Mus musculus Slc16a1, Monocarboxylate transporter 1 (entries 1 to 225 of 451)

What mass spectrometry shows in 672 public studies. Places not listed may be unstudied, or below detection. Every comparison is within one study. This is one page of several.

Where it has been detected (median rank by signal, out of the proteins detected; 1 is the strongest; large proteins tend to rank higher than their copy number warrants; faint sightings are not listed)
- circle of Willis	rank 190 of 4000 (1 study)
- cerebral microvessels	rank 150 of 2300 (1 study)
- cone photoreceptors	rank 140 of 1100 (1 study)
- rod photoreceptors	rank 140 of 1100 (1 study)
- forebrain	rank 380 of 7600 (1 study)
- dorsal root ganglion	rank 400 of 7900 (3 studies, 260 to 430)
- hepatoma cells	rank 460 of 8600 (1 study)
- neural retina	rank 400 of 6200 (2 studies, 230 to 580)
- cortical GFP-negative cells	rank 370 of 3900 (2 studies, 340 to 400)
- pancreatic cancer cells	rank 520 of 7100 (1 study)
- retina	rank 350 of 3000 (15 studies, middle half 220 to 540)
- brown adipose tissue	rank 420 of 4300 (11 studies, middle half 320 to 550)
- brain endothelial cells	rank 390 of 3700 (6 studies, 110 to 640)
- right ventricle	rank 450 of 4800 (4 studies, 330 to 1400)
- intestinal epithelial cells	rank 570 of 7300 (1 study)
- adipose tissue	rank 540 of 6500 (1 study)
- embryo	rank 530 of 5700 (1 study)
- Pfa1 cells	rank 490 of 4100 (1 study)
- IMG microglial cells	rank 700 of 7700 (2 studies, 620 to 780)
- sciatic nerve	rank 600 of 5500 (6 studies, 350 to 1400)
- left ventricle	rank 560 of 4700 (6 studies, 320 to 1500)
- heart infarct border zone	rank 480 of 2900 (1 study)
- reticulocytes	rank 400 of 2000 (1 study)
- lung adenocarcinoma cells	rank 700 of 5500 (1 study)
- BV-2 cells	rank 740 of 6000 (5 studies, 510 to 1800)
- gonadal white adipocytes	rank 840 of 7600 (1 study)
- distal colon	rank 770 of 6000 (1 study)
- RIL-175 cells	rank 440 of 1900 (1 study)
- colon epithelium (Mus musculus with Citrobacter rodentium)	rank 820 of 6300 (1 study)
- peritoneal mast cells	rank 720 of 4700 (1 study)
- heart	rank 610 of 3400 (37 studies, middle half 440 to 750)
- cardiomyocytes	rank 480 of 1800 (3 studies, 340 to 500)
- cecum	rank 740 of 4200 (1 study)
- suprachiasmatic nucleus	rank 460 of 1500 (1 study)
- large intestine	rank 1000 of 7300 (1 study)
- KPK cells	rank 730 of 3700 (1 study)
- colon epithelial cells	rank 840 of 4700 (5 studies, 450 to 2000)
- skeletal muscle fibers	rank 530 of 1800 (1 study)
- heart left ventricle	rank 660 of 2900 (7 studies, 480 to 1500)
- hematopoietic progenitor cells	rank 1000 of 6600 (1 study)
- diaphragm	rank 990 of 6100 (1 study)
- KP-1 cells	rank 760 of 3600 (1 study)
- brainstem	rank 910 of 5000 (2 studies, 880 to 940)
- left atrium	rank 940 of 5300 (2 studies, 600 to 1300)
- thymus	rank 1100 of 7800 (3 studies, 1000 to 2200)
- gonadal adipose tissue	rank 1000 of 6400 (1 study)
- right atrium	rank 970 of 5500 (2 studies, 620 to 1300)
- proximal colon	rank 1000 of 5900 (1 study)
- immortalized macrophages	rank 970 of 4900 (1 study)
- colon enterocytes	rank 540 of 1500 (1 study)
- colon absorptive progenitor cells	rank 580 of 1600 (1 study)
- spinal cord	rank 820 of 3300 (3 studies, 500 to 1200)
- MEF cells	rank 1000 of 5100 (1 study)
- posterior presomitic mesoderm	rank 1300 of 7400 (1 study)
- intestinal smooth muscle	rank 480 of 960 (1 study)
- cortical astrocytes	rank 970 of 3900 (2 studies, 690 to 1300)
- Hoxb8 progenitor cells	rank 1100 of 4800 (1 study)
- colon crypt stem cells	rank 630 of 1600 (1 study)
- subcutaneous white adipose tissue	rank 1200 of 6100 (3 studies, 1100 to 1600)
- back skin dermis	rank 690 of 1900 (1 study)
- Neuro-2a cells	rank 1200 of 5200 (4 studies, 840 to 1300)
- Pfa1 embryonic fibroblasts	rank 700 of 1900 (1 study)
- paw skin	rank 1400 of 6900 (2 studies, 1100 to 1600)
- hippocampal neurons	rank 1400 of 7300 (2 studies, 1100 to 1700)
- Th2 cells	rank 1400 of 7200 (2 studies, 1300 to 1500)
- colon	rank 980 of 3400 (11 studies, middle half 840 to 1400)
- C2C12 cells	rank 1300 of 6100 (2 studies, 1200 to 1400)
- oocytes	rank 1000 of 3600 (3 studies, 980 to 1200)
- neural stem cells	rank 1300 of 6000 (2 studies, 1300 to 1400)
- peripheral nerve	rank 930 of 2900 (1 study)
- spleen	rank 1400 of 7000 (10 studies, middle half 950 to 1600)
- ventral tegmental area	rank 990 of 3200 (1 study)
- somites	rank 1500 of 7500 (1 study)
- anterior presomitic mesoderm	rank 1500 of 7500 (1 study)
- microglia	rank 1400 of 6000 (5 studies, 670 to 3700)
- pre-B cells	rank 990 of 3000 (2 studies, 810 to 1200)
- colonic mucus	rank 710 of 1500 (1 study)
- skin fibroblasts	rank 1300 of 5400 (1 study)
- ear dermis	rank 800 of 2000 (1 study)
- head	rank 1400 of 5800 (1 study)
- small intestine	rank 1400 of 6000 (2 studies, 1200 to 1600)
- pancreatic cancer organoids	rank 1300 of 5100 (1 study)
- subcutaneous adipose tissue	rank 1500 of 6200 (2 studies, 1200 to 1800)
- cortico-hippocampal neurons	rank 1200 of 3800 (1 study)
- visceral adipose tissue	rank 1500 of 6300 (2 studies, 1200 to 1700)
- LM3 cells	rank 1400 of 5800 (1 study)
- intestinal villus	rank 610 of 1000 (1 study)
- activated splenocytes	rank 1400 of 5000 (1 study)
- cerebellum	rank 1200 of 3600 (9 studies, middle half 970 to 1300)
- thoracic aorta	rank 1700 of 7900 (1 study)
- ovary	rank 1600 of 6900 (2 studies, 1400 to 1800)
- intestinal organoids	rank 1300 of 4600 (3 studies, 1200 to 2100)
- CT26 cells	rank 890 of 2100 (1 study)
- soleus muscle	rank 1300 of 4500 (6 studies, 870 to 1500)
- cultured hippocampal neurons	rank 1300 of 4400 (1 study)
- epididymal white adipose tissue	rank 1500 of 5500 (4 studies, 1100 to 1900)
- bone marrow	rank 1300 of 4400 (4 studies, 1000 to 1600)
- blood basophils	rank 1200 of 3700 (1 study)
- Ba/F3 cells	rank 1400 of 4900 (3 studies, 1100 to 1900)
- neuroblastoma tumor	rank 1800 of 8200 (2 studies, 1100 to 2600)
- CD8+ T cells	rank 1600 of 6500 (14 studies, middle half 1400 to 2300)
- colon secretory progenitor cells	rank 680 of 1100 (1 study)
- MIN6 cells	rank 1900 of 8300 (1 study)
- tenocytes	rank 1600 of 6200 (1 study)
- AML12 cells	rank 1600 of 5800 (2 studies, 1200 to 1900)
- hippocampal slice culture	rank 860 of 1800 (1 study)
- gastruloids	rank 1500 of 5000 (1 study)
- full-grown oocytes	rank 1200 of 3200 (2 studies, 1100 to 1200)
- lung tumor-derived cells	rank 880 of 1800 (1 study)
- NSC-34 cells	rank 1600 of 6300 (1 study)
- cardiac outflow tract	rank 1700 of 6200 (1 study)
- hepatocytes	rank 1500 of 5300 (4 studies, 920 to 2200)
- Paneth cells	rank 1400 of 4600 (1 study)
- muscle	rank 1200 of 3500 (1 study)
- RAW264.7 cells (Mus musculus with Streptococcus suis)	rank 1100 of 2800 (1 study)
- liver-recruited macrophages	rank 1400 of 4600 (1 study)
- 3T3-L1 adipocytes	rank 1000 of 2200 (1 study)
- aorta	rank 1400 of 4200 (2 studies, 1200 to 1600)
- hypothalamus	rank 1700 of 6000 (7 studies, 860 to 1900)
- testis	rank 1600 of 5500 (8 studies, middle half 1300 to 2300)
- bone marrow pro/pre-B cells	rank 1400 of 4200 (1 study)
- primary myoblasts	rank 1400 of 4100 (1 study)
- cytotoxic T cells	rank 1800 of 6600 (5 studies, 1000 to 2400)
- MPC3 cells	rank 1100 of 2500 (1 study)
- Hoxb8-derived neutrophils	rank 1400 of 3900 (1 study)
- T-cell blasts	rank 1400 of 4100 (1 study)
- liver	rank 1600 of 5100 (79 studies, middle half 1300 to 1800)
- kidney cortex	rank 920 of 1700 (2 studies, 710 to 1100)
- lineage-negative bone marrow cells	rank 1400 of 4000 (1 study)
- small intestine epithelium	rank 1500 of 4200 (2 studies, 880 to 2100)
- kidney	rank 1600 of 5200 (24 studies, middle half 1300 to 2200)
- muscle stem cells	rank 1800 of 5900 (2 studies, 1300 to 2200)
- cortex	rank 1700 of 5400 (2 studies, 610 to 2800)
- kidney abscess (Mus musculus with Staphylococcus aureus)	rank 1100 of 2100 (1 study)
- pulmonary artery smooth muscle cells	rank 1100 of 2200 (1 study)
- ML-1 cells	rank 2000 of 7000 (1 study)
- preCFU-E bone marrow progenitors	rank 1600 of 4400 (1 study)
- NIH-3T3 cells	rank 1700 of 4900 (7 studies, 1300 to 2100)
- ileum	rank 1900 of 6100 (1 study)
- abscess interface (Mus musculus with Staphylococcus aureus)	rank 1100 of 2200 (1 study)
- ventral mesencephalon	rank 920 of 1500 (1 study)
- Paneth cells (Mus musculus with Salmonella enterica)	rank 1600 of 4600 (1 study)
- cortical projection neurons	rank 920 of 1400 (1 study)
- corpus callosum	rank 1700 of 5100 (2 studies, 880 to 2600)
- N9 microglia	rank 1900 of 6300 (1 study)
- spinal cord macrophages	rank 2200 of 8400 (1 study)
- cortical cultures	rank 1600 of 4200 (1 study)
- fibroblasts	rank 2000 of 6400 (2 studies, 1500 to 2400)
- naive CD8+ T cells	rank 1700 of 4700 (2 studies)
- blood progenitor cells	rank 2300 of 8300 (1 study)
- Hepa 1-6 cells	rank 2000 of 6100 (2 studies, 670 to 3300)
- nucleus pulposus	rank 1700 of 4300 (1 study)
- gastrocnemius muscle	rank 1600 of 4100 (3 studies, 1600 to 2400)
- cerebral cortex	rank 1800 of 5000 (11 studies, middle half 1500 to 3400)
- primary neurons	rank 2500 of 9200 (1 study)
- intestine	rank 2300 of 7600 (3 studies, 1300 to 2600)
- embryonic stem cells	rank 1800 of 5000 (23 studies, middle half 1300 to 2600)
- stomach	rank 2300 of 7700 (3 studies, 1800 to 4100)
- jejunum	rank 2000 of 5400 (3 studies, 1800 to 2000)
- embryonic fibroblasts	rank 2100 of 6400 (18 studies, middle half 1200 to 3000)
- cancer-associated fibroblasts	rank 2000 of 5500 (1 study)
- RAW264.7 cells	rank 1900 of 5100 (4 studies, 950 to 2600)
- CLU177 cells	rank 1700 of 4100 (1 study)
- immortalized bone marrow-derived macrophages	rank 1900 of 5100 (3 studies, 1800 to 2300)
- alveolar type 2 cells	rank 1700 of 3700 (1 study)
- medial prefrontal cortex	rank 1300 of 2400 (1 study)
- primary hepatocytes	rank 1900 of 4900 (2 studies, 1900 to 2000)
- brain	rank 2100 of 5700 (36 studies, middle half 1600 to 2500)
- kidney tubules	rank 2200 of 6100 (2 studies, 2000 to 2300)
- spinal cord stem cell cultures	rank 1900 of 4900 (1 study)
- BMA3.1A7 cells	rank 2100 of 5500 (1 study)
- pelvis	rank 2200 of 6100 (1 study)
- CGR8 cells	rank 2200 of 6000 (1 study)
- mixed forebrain culture	rank 1600 of 3300 (1 study)
- pancreas	rank 2400 of 7000 (3 studies, 950 to 3500)
- activated T cells	rank 1400 of 2300 (1 study)
- forearm bone	rank 2300 of 6400 (1 study)
- hippocampus	rank 1900 of 4500 (31 studies, middle half 1600 to 2500)
- EpH4 cells	rank 1200 of 1800 (1 study)
- lymph node T cells	rank 2400 of 7000 (1 study)
- femur	rank 2300 of 6200 (1 study)
- C2C12 myotubes	rank 1800 of 3700 (4 studies, 1100 to 2500)
- tibialis anterior muscle	rank 1600 of 3000 (1 study)
- dentate gyrus	rank 2000 of 4700 (1 study)
- Th17 cells	rank 2000 of 4600 (2 studies, 1500 to 2500)
- GT1-7 cells	rank 1800 of 3700 (1 study)
- sperm	rank 1900 of 4200 (3 studies, 1000 to 2200)
- splenic red pulp macrophages	rank 2400 of 6400 (1 study)
- cortical cultures (Mus musculus with Human alphaherpesvirus 1)	rank 1900 of 4100 (1 study)
- CD4+ T cells	rank 2500 of 7100 (6 studies, 890 to 4100)
- E0771 cells	rank 2300 of 6000 (1 study)
- quadriceps muscle	rank 1700 of 3100 (3 studies, 990 to 2300)
- skin	rank 2200 of 5500 (2 studies, 1700 to 2800)
- superior mesenteric artery	rank 1500 of 2400 (1 study)
- muscle satellite cells	rank 1600 of 2700 (1 study)
- γδT17 cells	rank 2400 of 6100 (1 study)
- Y1 cells	rank 1800 of 3400 (1 study)
- lung	rank 2300 of 5800 (13 studies, middle half 1600 to 2500)
- fetal liver HSPCs	rank 1800 of 3300 (1 study)
- tail tendon	rank 1500 of 2300 (1 study)
- reprogrammed hepatocytes	rank 1900 of 3800 (1 study)
- MH22a cells	rank 2500 of 6300 (1 study)
- calvaria	rank 2100 of 4600 (1 study)
- gastric epithelial cells	rank 2100 of 4400 (1 study)
- preMegE bone marrow progenitors	rank 2100 of 4200 (1 study)
- muscle-tendon junction	rank 1900 of 3400 (1 study)
- blood myeloid cells	rank 2500 of 6000 (1 study)
- prefrontal cortex	rank 2400 of 5600 (4 studies, 1600 to 4000)
- skeletal muscle	rank 1900 of 3300 (13 studies, middle half 1200 to 2000)
- thalamus	rank 3100 of 8800 (1 study)
- B16 cells	rank 2400 of 5600 (1 study)
- calvarial osteoblasts	rank 2300 of 4800 (1 study)
- spinal cord neural stem cells	rank 2400 of 5400 (1 study)
- peritoneal exudate cells	rank 2300 of 4700 (1 study)
- hippocampal graft (Homo sapiens with Mus musculus)	rank 2900 of 7600 (1 study)
- striatum	rank 2500 of 5700 (5 studies, 2300 to 3200)
- T cells	rank 2800 of 6800 (2 studies, 1900 to 3700)
- colon (Mus musculus with Citrobacter rodentium)	rank 2300 of 4700 (1 study)
- LLC cells	rank 2500 of 5500 (1 study)
- embryo head	rank 2900 of 7400 (1 study)
- blastocyst	rank 2500 of 5100 (2 studies, 1900 to 3000)
- olfactory bulb	rank 2100 of 3600 (1 study)
- cultured microglia	rank 3000 of 7000 (1 study)
- back skin	rank 2200 of 3600 (1 study)
- B16-F10 cells	rank 3100 of 7400 (1 study)